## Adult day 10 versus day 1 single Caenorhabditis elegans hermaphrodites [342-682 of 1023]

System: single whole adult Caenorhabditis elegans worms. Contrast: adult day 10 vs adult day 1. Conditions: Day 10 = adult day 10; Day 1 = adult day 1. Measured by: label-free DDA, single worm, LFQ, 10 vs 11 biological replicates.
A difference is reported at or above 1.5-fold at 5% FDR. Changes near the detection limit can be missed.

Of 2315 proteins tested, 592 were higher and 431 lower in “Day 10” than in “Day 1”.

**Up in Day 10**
gene,protein_name,fold_change,consistent_replicates
hsp-17,SHSP domain-containing protein,4.4x,10/10
ZK550.6,Probable phytanoyl-CoA dioxygenase,4.4x,10/10
CELE_D1086.1,DUF19 domain-containing protein,4.4x,8/9
lec-8,Probable galaptin lec-8,4.4x,10/10
spon-1,F-spondin,4.2x,8/10
ugt-31,Glucuronosyltransferase,4x,10/10
clec-1,C-type lectin domain-containing protein,4x,10/10
ctsa-1.1,Serine carboxypeptidase ctsa-1.1,4x,10/10
ZK353.9,PITH domain-containing protein ZK353.9,4x,10/10
CELE_K08C7.6,GLPGLI family protein,3.9x,8/8
cpr-6,Cathepsin B-like cysteine proteinase 6,3.9x,9/10
numr-2,NUclear localized Metal Responsive,3.8x,10/10
CELE_K11D12.7,BPTI/Kunitz inhibitor domain-containing protein,3.8x,8/10
CELE_K09G1.1,MARVEL domain-containing protein,3.8x,10/10
sago-1,Piwi-like protein,3.8x,7/7
icl-1,Bifunctional glyoxylate cycle protein,3.8x,10/10
ttr-18,TransThyretin-Related family domain,3.8x,10/10
CELE_Y60A3A.21,Conserved secreted protein,3.8x,7/7
spp-5,Saposin B-type domain-containing protein,3.8x,10/10
msa-1,Microfilaria Surface-Associated protein,3.8x,10/10
ttr-59,TransThyretin-Related family domain,3.7x,10/10
cpn-4,Calponin-homology (CH) domain-containing protein,3.7x,10/10
T28D9.1,Uncharacterized protein T28D9.1,3.6x,10/10
dpf-2,Dipeptidyl peptidase family member 2,3.6x,10/10
CELE_F59B1.2,Secreted protein,3.6x,10/10
ugt-26,UDP-glucuronosyltransferase,3.6x,9/10
cpz-1,Cathepsin Z-1,3.5x,8/10
dhs-19,"DeHydrogenases, Short chain",3.4x,10/10
pinn-4,Peptidyl-prolyl cis-trans isomerase,3.4x,8/9
mua-3,Transmembrane cell adhesion receptor mua-3,3.4x,10/10
acp-6,ACid Phosphatase family,3.4x,10/10
zig-11,Ig-like domain-containing protein,3.4x,10/10
ssp-35,MSP domain-containing protein,3.4x,7/9
C17F4.7,MD-2-related lipid-recognition domain-containing protein,3.3x,8/9
CELE_F35E12.10,CUB_2 domain-containing protein,3.3x,10/10
CELE_K11D12.13,BPTI/Kunitz inhibitor domain-containing protein,3.3x,8/10
far-2,Fatty-acid and retinol-binding protein 2,3.3x,7/10
prg-1,Piwi-like protein,3.2x,10/10
clec-65,C-type LECtin,3.2x,3/3
vit-1,Vitellogenin-1,3.2x,8/10
CELE_Y57A10A.26,GST N-terminal domain-containing protein,3.2x,10/10
tth-1,Thymosin beta,3.2x,10/10
pgp-6,p-GlycoProtein related,3.2x,10/10
tag-10,DPPIV_N domain-containing protein,3.1x,8/8
C01B10.3,Endonuclease/exonuclease/phosphatase family protein,3.1x,10/10
ctl-1,Catalase-2,3.1x,10/10
grd-5,Ground-like domain-containing protein,3.1x,9/9
F37C4.5,Protein F37C4.5,3.1x,10/10
plin-1,Perilipin-1 homolog,3x,10/10
cyk-7,Cytokinesis defective protein 7,3x,10/10
lea-1,Plant Late Embryo Abundant (LEA) related,3x,10/10
CELE_F13D12.5,Transmembrane protein,3x,10/10
clp-4,Calpain clp-4,3x,10/10
nex-3,Annexin,3x,10/10
C36C5.5,DUF19 domain-containing protein,3x,8/10
trip-4,ASC-1,2.9x,9/10
osm-11,Notch ligand osm-11,2.9x,10/10
alh-10,Aldedh domain-containing protein,2.9x,10/10
CELE_F52E4.5,Fucose-specific lectin,2.9x,10/10
dig-1,Mesocentin,2.9x,10/10
cpn-1,CPN-1,2.9x,10/10
mup-4,Transmembrane matrix receptor MUP-4,2.9x,10/10
crn-2,Cell death-related nuclease 2,2.9x,10/10
CELE_Y53F4B.18,Amidase domain-containing protein,2.9x,10/10
col-140,Col_cuticle_N domain-containing protein,2.9x,10/10
CELE_W01A11.1,Epoxide hydrolase,2.9x,10/10
CELE_F20D1.3,Protein Skeletor,2.9x,10/10
CELE_R13H4.2,Uncharacterized protein,2.9x,10/10
CELE_T03D8.6,Gamma-glutamyltransferase,2.9x,10/10
ttr-48,TransThyretin-Related family domain,2.8x,8/10
4D656,Endoplasmic reticulum transmembrane protein,2.8x,10/10
C17C3.1,Palmitoyl-CoA hydrolase,2.8x,8/10
kynu-1,Kynureninase,2.7x,9/10
C18H9.6,Uncharacterized protein C18H9.6,2.7x,2/2
CELE_Y50D4B.4,PAW domain-containing protein,2.7x,8/10
did-2,"Doa4-Independent Degradation, homologous to yeast Did2",2.7x,10/10
lec-4,Galectin,2.7x,10/10
baf-1,Barrier-to-autointegration factor 1,2.7x,10/10
CELE_T22B7.7,HotDog ACOT-type domain-containing protein,2.7x,10/10
nlp-77,DUF148 domain-containing protein,2.7x,10/10
ZK1320.3,Uncharacterized protein ZK1320.3,2.7x,10/10
snb-1,Synaptobrevin-1,2.7x,10/10
T19H12.2,Acidic leucine-rich nuclear phosphoprotein 32-related protein 2,2.7x,10/10
CELE_F55B11.3,DUF19 domain-containing protein,2.6x,9/10
zig-7,Zwei Ig domain protein zig-7,2.6x,6/6
pqn-52,Prion-like-(Q/N-rich)-domain-bearing protein,2.6x,10/10
nex-1,Annexin,2.6x,10/10
CELE_R148.3,DUF2846 domain-containing protein,2.6x,10/10
ubxn-6,UBX domain-containing protein 6,2.6x,10/10
lntl-1,LIN-24 (Twenty-four) Like,2.6x,10/10
CELE_K06G5.1,VWFA domain-containing protein,2.6x,10/10
oig-2,Ig-like domain-containing protein,2.6x,10/10
dod-19,Downstream Of DAF-16 (Regulated by DAF-16),2.6x,8/8
mlc-7,Myosin Light Chain,2.6x,9/9
mct-2,MFS domain-containing protein,2.6x,10/10
CELE_F54F7.3,DUF19 domain-containing protein,2.5x,10/10
lec-2,Galectin,2.5x,10/10
fmo-3,Dimethylaniline monooxygenase,2.5x,8/9
gst-36,Probable glutathione S-transferase gst-36,2.5x,10/10
scm-1,Secretory carrier-associated membrane protein,2.5x,10/10
emb-4,AAA_12 domain-containing protein,2.5x,10/10
cpr-4,Cathepsin B-like cysteine proteinase 4,2.5x,8/8
CELE_ZK1098.11,N-acetyltransferase domain-containing protein 1,2.5x,9/9
glt-1,Excitatory amino acid transporter,2.5x,8/8
C01B10.6,EGF-like domain-containing protein,2.5x,9/9
trxr-1,Thioredoxin reductase 1,2.5x,9/9
haao-1,"3-hydroxyanthranilate 3,4-dioxygenase",2.4x,10/10
nxt-1,NTF2-related export protein,2.4x,10/10
vps-37,VPS37 C-terminal domain-containing protein,2.4x,10/10
anc-1,Nuclear anchorage protein 1,2.4x,10/10
CELE_M57.2,Geranylgeranyl transferase type-2 subunit alpha,2.4x,10/10
CELE_T21H3.1,Lipase_3 domain-containing protein,2.4x,10/10
mua-6,Intermediate filament protein ifa-2,2.4x,10/10
CELE_Y43F8B.1,Prion-like-(Q/N-rich)-domain-bearing protein,2.4x,10/10
CELE_T10E9.4,DX domain-containing protein,2.4x,9/10
CELE_F39B2.3,PKS_ER domain-containing protein,2.4x,10/10
tbca-1,Tubulin-specific chaperone A,2.4x,10/10
allo-1,Allophagy receptor allo-1,2.4x,9/9
ragc-1,RAs-related GTP binding protein C homolog,2.4x,10/10
CELE_ZC247.1,63 kDa sperm flagellar membrane protein,2.4x,10/10
trx-4,Thioredoxin,2.4x,5/5
gpx-5,Glutathione peroxidase,2.3x,10/10
spt-16,FACT complex subunit spt-16,2.3x,10/10
npp-8,Nuclear Pore complex Protein,2.3x,10/10
CELE_F48C1.6,OCIA domain-containing protein,2.3x,10/10
ZK1073.1,Uncharacterized protein ZK1073.1,2.3x,10/10
anp-1,Aminopeptidase,2.3x,10/10
CELE_Y39B6A.1,Histidine-rich glycoprotein-like,2.3x,10/10
rsp-6,"Probable splicing factor, arginine/serine-rich 6",2.3x,2/2
CELE_R53.5,Peroxiredoxin-like 2 activated in M-CSF stimulated monocytes,2.3x,10/10
ppm-1.G,Protein phosphatase ppm-1.G,2.3x,10/10
comt-3,Catechol-O-MethylTransferase family,2.3x,10/10
CELE_T19D12.4,VWFA domain-containing protein,2.3x,10/10
cyn-13,Peptidyl-prolyl cis-trans isomerase E,2.3x,10/10
clp-7,Calpain catalytic domain-containing protein,2.3x,10/10
hsp-25,SHSP domain-containing protein,2.3x,10/10
vha-5,V-type proton ATPase 116 kDa subunit a 2,2.3x,9/10
spl-3,Sphingosine Phosphate Lyase,2.2x,9/10
pgp-2,p-GlycoProtein related,2.2x,10/10
hcf-1,Host cell factor homolog hcf-1,2.2x,10/10
C32D5.8,Thioredoxin domain-containing protein,2.2x,10/10
ndx-4,Bis(5'-nucleosyl)-tetraphosphatase [asymmetrical],2.2x,10/10
B0238.11,HMG box domain-containing protein,2.2x,9/9
sod-1,Superoxide dismutase [Cu-Zn],2.2x,10/10
cgp-1,GTP-binding protein cgp-1,2.2x,10/10
zmp-4,ZnMc domain-containing protein,2.2x,10/10
srp-2,SERPIN domain-containing protein,2.2x,10/10
mrg-1,Mortality factor related protein 1,2.2x,9/10
cec-5,Chromo domain-containing protein,2.2x,9/9
srp-6,SERPIN domain-containing protein,2.2x,10/10
CELE_ZK858.6,Transmembrane 9 superfamily member,2.2x,10/10
him-4,EGF-like domain-containing protein,2.2x,9/10
CELE_K07C5.2,Aldo_ket_red domain-containing protein,2.1x,10/10
hxk-3,Phosphotransferase,2.1x,10/10
eif-2bbeta,Eukaryotic Initiation Factor,2.1x,10/10
sax-7,Fibronectin type-III domain-containing protein,2.1x,10/10
CELE_T23G11.7,Vacuolar protein sorting-associated protein VTA1 homolog,2.1x,10/10
glod-4,Glyoxalase 1,2.1x,8/8
spe-15,Myosin motor domain-containing protein,2.1x,9/9
Y92H12BR.3,Uncharacterized protein Y92H12BR.3,2.1x,10/10
acs-11,Fatty Acid CoA Synthetase family,2.1x,10/10
CELE_Y25C1A.13,"Delta(3,5)-Delta(2,4)-dienoyl-CoA isomerase, mitochondrial",2.1x,10/10
clec-41,C-type LECtin,2.1x,6/6
CELE_K02F3.9,DUF148 domain-containing protein,2.1x,8/10
tac-1,Transforming acid coiled-coil-containing protein 1,2.1x,5/5
lsm-3,U6 snRNA-associated Sm-like protein LSm3,2.1x,10/10
R05D3.9/R05D3.10,Uncharacterized protein R05D3.9,2.1x,10/10
pqn-83,CX domain-containing protein,2.1x,10/10
asp-6,Aspartic protease 6,2.1x,10/10
ifa-4,Intermediate filament protein ifa-4,2.1x,10/10
nmy-2,Non-muscle MYosin,2.1x,10/10

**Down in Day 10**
symbol,protein,fold_change,consistent_replicates
lbp-6,Fatty acid-binding protein homolog 6,2.8x,10/10
gst-27,Glutathione S-Transferase,2.8x,8/8
vgln-1,ViGiLN homolog,2.8x,10/10
pat-10,Paralysed Arrest at Two-fold,2.8x,10/10
rpl-8,Large ribosomal subunit protein uL2,2.8x,10/10
grl-16,Ground-like domain-containing protein,2.8x,7/7
metl-18,MEthylTransferase Like,2.8x,9/9
ucr-2.1,Ubiquinol-Cytochrome c oxidoReductase complex,2.8x,10/10
asp-5,Peptidase A1 domain-containing protein,2.8x,9/10
rps-2,Small ribosomal subunit protein uS5,2.7x,10/10
nola-3,Putative H/ACA ribonucleoprotein complex subunit 3,2.7x,10/10
tsn-1,Staphylococcal nuclease domain-containing protein,2.7x,10/10
CELE_Y37E3.8,60S ribosomal protein L27a,2.7x,10/10
rps-29,40S ribosomal protein S29,2.7x,10/10
CELE_W09C5.1,Ribosome biogenesis protein NSA2 homolog,2.7x,9/9
nep-17,NEPrilysin metallopeptidase family,2.7x,10/10
prmt-1,Protein arginine N-methyltransferase 1,2.6x,10/10
CELE_Y71F9AL.9,CUE domain-containing protein,2.6x,10/10
mmaa-1,"Methylmalonic aciduria type A homolog, mitochondrial",2.6x,6/6
hsp-60,"Chaperonin homolog Hsp-60, mitochondrial",2.6x,10/10
CELE_F07A11.5,Ribokinase,2.6x,3/3
CELE_ZK180.6,Prion-like-(Q/N-rich)-domain-bearing protein,2.6x,3/3
CELE_Y51H7C.13,CC domain-containing protein,2.6x,9/9
rpl-21,Large ribosomal subunit protein eL21,2.6x,10/10
cuc-1,Copper chaperone,2.6x,10/10
rpl-23,Large ribosomal subunit protein uL14,2.6x,10/10
gale-1,UDP-glucose 4-epimerase,2.6x,10/10
rpl-15,Large ribosomal subunit protein eL15,2.5x,10/10
C18B2.5,G domain-containing protein,2.5x,10/10
rpl-36A,Large ribosomal subunit protein eL42,2.5x,10/10
rps-24,40S ribosomal protein S24,2.5x,10/10
tnc-2,"Troponin C, isoform 2",2.5x,6/6
rps-15,Small ribosomal subunit protein uS19,2.5x,10/10
rps-5,Small ribosomal subunit protein uS7,2.5x,10/10
F25B5.6,Putative folylpolyglutamate synthase,2.5x,7/7
gfm-1,"Elongation factor G, mitochondrial",2.5x,10/10
rps-27,Small ribosomal subunit protein eS27,2.5x,10/10
cat-4,GTP cyclohydrolase 1,2.5x,5/5
clik-2,Calponin-like protein clik-2,2.4x,10/10
C16C10.8,Uncharacterized protein C16C10.8,2.4x,10/10
nduf-7,"Probable NADH dehydrogenase [ubiquinone] iron-sulfur protein 7, mitochondrial",2.4x,10/10
ldp-1,Lipid droplet localized protein,2.4x,10/10
pycr-1,Pyrroline-5-carboxylate reductase,2.4x,8/8
CELE_F17A9.4,Oxidored_FMN domain-containing protein,2.4x,4/4
rps-17,Small ribosomal subunit protein eS17,2.4x,10/10
lron-7,LRRCT domain-containing protein,2.4x,7/7
rpl-32,60S ribosomal protein L32,2.3x,10/10
CELE_Y71H10B.1,Cytosolic purine 5'-nucleotidase,2.3x,10/10
haf-4,HAlF transporter (PGP related),2.3x,10/10
eef-1G,Probable elongation factor 1-gamma,2.3x,10/10
dkc-1,Putative H/ACA ribonucleoprotein complex subunit 4,2.3x,10/10
tkt-1,Transket_pyr domain-containing protein,2.3x,10/10
got-1.2,"Aspartate aminotransferase, cytoplasmic",2.3x,10/10
sptl-1,Serine palmitoyltransferase 1,2.3x,10/10
umps-1,Uridine 5'-monophosphate synthase,2.3x,10/10
gst-28,Glutathione S-Transferase,2.3x,6/6
F27D4.4,Zinc finger CCCH domain-containing protein 15 homolog,2.3x,8/8
hach-1,"3-hydroxyisobutyryl-CoA hydrolase, mitochondrial",2.3x,10/10
glp-4,Valine--tRNA ligase,2.2x,10/10
mrpl-44,Large ribosomal subunit protein mL44,2.2x,7/7
garr-1,Probable H/ACA ribonucleoprotein complex subunit 1-like protein,2.2x,9/9
ost-1,SPARC,2.2x,8/8
trap-4,Signal sequence receptor subunit delta,2.2x,10/10
lbp-5,Fatty acid-binding protein homolog 5,2.2x,10/10
C45B2.1,Neuropeptide-Like Protein,2.2x,7/7
ugt-46,Putative UDP-glucuronosyltransferase ugt-46,2.2x,6/6
hpo-18,"ATP synthase subunit epsilon, mitochondrial",2.2x,10/10
CELE_R02F2.9,RF_PROK_I domain-containing protein,2.2x,2/2
fkb-3,Peptidylprolyl isomerase,2.2x,5/5
rps-21,Small ribosomal subunit protein eS21,2.2x,10/10
dlat-2,2-oxoacid_dh domain-containing protein,2.2x,9/9
F09E5.8,Pyridoxal phosphate homeostasis protein,2.2x,10/10
gly-8,Probable N-acetylgalactosaminyltransferase 8,2.2x,8/8
rplp-1,Large ribosomal subunit protein P1,2.2x,10/10
emb-8,NADPH--cytochrome P450 reductase,2.2x,10/10
CELE_ZK550.3,Peptidase_M3 domain-containing protein,2.1x,2/2
inf-1,Eukaryotic initiation factor 4A,2.1x,10/10
mrps-9,Small ribosomal subunit protein uS9m,2.1x,10/10
atic-1,AICAR transformylase/inosine monophosphate cyclohydrolase,2.1x,7/7
nra-2,Nicalin,2.1x,10/10
acbp-3,Acyl-CoA-binding protein homolog 3,2.1x,8/8
semo-1,SELENBP1 ortholog with Methanethiol Oxidase activity,2.1x,9/9
lap-1,Leucine aminopeptidase 1,2.1x,10/10
rps-25,Small ribosomal subunit protein eS25,2.1x,10/10
CELE_F41E6.12,DUF19 domain-containing protein,2.1x,10/10
CELE_K09E2.3,DUF1513 domain-containing protein,2.1x,10/10
C01B10.11,DUF7596 domain-containing protein,2.1x,8/8
C10C5.3,N-acyl-L-amino-acid amidohydrolase,2.1x,4/4
SRP54,Signal recognition particle 54 kDa protein,2.1x,10/10
C34C12.8,"GrpE protein homolog, mitochondrial",2.1x,10/10
CELE_Y18D10A.11,Dynein regulatory complex subunit 4,2.1x,9/10
sams-4,Probable S-adenosylmethionine synthase 4,2x,10/10
pes-9,M20_dimer domain-containing protein,2x,10/10
nst-1,Guanine nucleotide-binding protein-like 3 homolog,2x,10/10
bpnt-1,"3(2), 5-BisPhosphate NucleoTidase 1 homolog",2x,7/7
sqd-1,Homologous to Drosophila SQD (Squid) protein,2x,10/10
tba-4,Tubulin alpha chain,2x,10/10
C14B9.2,Probable protein disulfide-isomerase A4,2x,10/10
trap-1,Signal sequence receptor subunit alpha,2x,10/10
gld-1,Female germline-specific tumor suppressor gld-1,2x,9/9
serr-1,L-serine ammonia-lyase,2x,7/7
pdi-6,Protein disulfide-isomerase A6 homolog,2x,10/10
cct-5,T-complex protein 1 subunit epsilon,2x,10/10
Y48A6B.3,Putative H/ACA ribonucleoprotein complex subunit 2-like protein,2x,10/10
let-630,Small ribosomal subunit protein mS39,2x,5/5
gfi-1,GEI-4 (Four) Interacting protein,2x,10/10
CELE_Y47G6A.15,DUF148 domain-containing protein,2x,10/10
uggt-1,UDP-Glucose Glycoprotein glucosylTransferase,2x,10/10
asp-3,Aspartic protease 3,1.9x,9/10
D2023.4,Thialysine N-epsilon-acetyltransferase,1.9x,5/5
ivns-1,BTB domain-containing protein,1.9x,7/8
CELE_R06C1.4,RRM domain-containing protein,1.9x,5/6
nuo-5,"NADH-ubiquinone oxidoreductase 75 kDa subunit, mitochondrial",1.9x,10/10
B0272.3,Probable 3-hydroxyacyl-CoA dehydrogenase B0272.3,1.9x,10/10
ndua-12,Probable NADH dehydrogenase [ubiquinone] 1 alpha subcomplex subunit 12,1.9x,10/10
exc-15,Aldo_ket_red domain-containing protein,1.9x,10/10
cope-1,Coatomer subunit epsilon,1.9x,10/10
abcf-2,"ABC transporter, class F",1.9x,10/10
alh-8,"Probable methylmalonate-semialdehyde/malonate-semialdehyde dehydrogenase [acylating], mitochondrial",1.9x,10/10
cct-2,T-complex protein 1 subunit beta,1.9x,10/10
dhs-25,"DeHydrogenases, Short chain",1.9x,10/10
gst-13,Glutathione S-Transferase,1.9x,5/5
phb-2,Mitochondrial prohibitin complex protein 2,1.9x,10/10
nra-4,Nicotinic receptor-associated protein 4,1.9x,10/10
CELE_Y63D3A.7,Complex I-B8,1.9x,10/10
mrps-31,Small ribosomal subunit protein mS31,1.9x,2/2
ZK1307.1,Uncharacterized protein ZK1307.1,1.9x,10/10
mel-32,Serine hydroxymethyltransferase,1.9x,10/10
gcst-1,Aminomethyltransferase,1.9x,10/10
CELE_T09B4.8,"Alanine--glyoxylate aminotransferase 2, mitochondrial",1.9x,10/10
tin-44,Probable mitochondrial import inner membrane translocase subunit tin-44,1.9x,10/10
nlt-1,Non-specific lipid-transfer protein-like 1,1.9x,10/10
ndua-5,Probable NADH dehydrogenase [ubiquinone] 1 alpha subcomplex subunit 5,1.9x,10/10
gdh-1,Glutamate dehydrogenase,1.9x,10/10
srpa-68,Signal recognition particle subunit SRP68,1.9x,10/10
hpd-1,4-hydroxyphenylpyruvate dioxygenase,1.9x,9/10
sqv-4,UDP-glucose 6-dehydrogenase,1.9x,10/10
art-1,Probable very-long-chain enoyl-CoA reductase art-1,1.9x,10/10
rskn-2,Putative ribosomal protein S6 kinase alpha-2,1.9x,8/8
cpz-2,Cathepsin X,1.8x,9/10
tfg-1,Protein tfg-1,1.8x,10/10
gfat-1,Glutamine--fructose-6-phosphate transaminase (isomerizing),1.8x,10/10
cyn-5,Peptidyl-prolyl cis-trans isomerase 5,1.8x,10/10
col-106,Col_cuticle_N domain-containing protein,1.8x,6/7
CELE_F20G2.2,"DeHydrogenases, Short chain",1.8x,10/10
hsp-3,Heat shock 70 kDa protein C,1.8x,10/10
B0228.7,S-methyl-5'-thioadenosine phosphorylase,1.8x,10/10
pcp-3,Prolyl Carboxy Peptidase like,1.8x,8/9
laf-1,ATP-dependent RNA helicase laf-1,1.8x,10/10
elo-1,Long chain fatty acid elongase 1,1.8x,9/9
sec-31,WD_REPEATS_REGION domain-containing protein,1.8x,10/10
CELE_F53F4.11,Ribosomal L1 domain-containing protein,1.8x,10/10
lpd-5,"NADH dehydrogenase [ubiquinone] iron-sulfur protein 4, mitochondrial",1.8x,10/10
C26B9.5,Serine protease K12H4.7,1.8x,5/5
myo-1,Myosin-1,1.8x,10/10
acs-1,Fatty Acid CoA Synthetase family,1.8x,10/10
CELE_Y54F10AM.5,NADH dehydrogenase [ubiquinone] 1 alpha subcomplex subunit 8,1.8x,10/10
rml-5,NAD(P)-bd_dom domain-containing protein,1.8x,10/10
gmpr-1,GMP reductase,1.8x,10/10
Y43F8C.13,Nucleoside hydrolase,1.8x,10/10
ctc-2,Cytochrome c oxidase subunit 2,1.8x,9/10
mrps-22,"Mitochondrial Ribosomal Protein, Small",1.8x,10/10
F26H9.5,Probable phosphoserine aminotransferase,1.8x,10/10
ant-1.1,ADP/ATP translocase,1.8x,10/10
cct-7,T-complex protein 1 subunit eta,1.8x,10/10
cct-1,T-complex protein 1 subunit alpha,1.8x,10/10
vig-1,HABP4_PAI-RBP1 domain-containing protein,1.7x,10/10
mct-4,MFS domain-containing protein,1.7x,8/8
C45G9.5,Uncharacterized protein C45G9.5,1.7x,10/10
pges-2,Microsomal prostaglandin E synthase 2,1.7x,6/6